ITGB4 (Integrin beta) in Bos taurus [A0A3Q1MRM3]

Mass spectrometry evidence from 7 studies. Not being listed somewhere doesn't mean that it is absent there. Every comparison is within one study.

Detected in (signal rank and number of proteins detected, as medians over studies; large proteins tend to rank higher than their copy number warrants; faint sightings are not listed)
rumen epithelium; rank 120 of 3000 (1 study)
4-6 cell embryo; rank 220 of 1600 (1 study)
embryo; rank 330 of 1700 (1 study)
8-12 cell embryo; rank 400 of 1600 (1 study)
blastocyst; rank 460 of 2000 (1 study)
oocytes; rank 560 of 840 (1 study)
arcuate nucleus; rank 2700 of 4300 (1 study)

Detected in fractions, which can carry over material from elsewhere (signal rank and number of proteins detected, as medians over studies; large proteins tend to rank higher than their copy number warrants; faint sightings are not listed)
endometrium, decellularized extracellular matrix; rank 350 of 1900 (1 study)
uterine fluid, extracellular vesicles; rank 290 of 1200 (1 study)
oviduct, decellularized extracellular matrix; rank 460 of 2500 (1 study)

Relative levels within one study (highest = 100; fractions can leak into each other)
endometrium decellularized extracellular matrix 100, oviduct decellularized extracellular matrix 80, ovarian medulla decellularized extracellular matrix 33, ovarian cortex decellularized extracellular matrix 22

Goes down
blastocyst vs 8-12 cell stage [pools of 4 in vivo-developed embryos from Holstein donor cows]: 3.9-fold (n=4)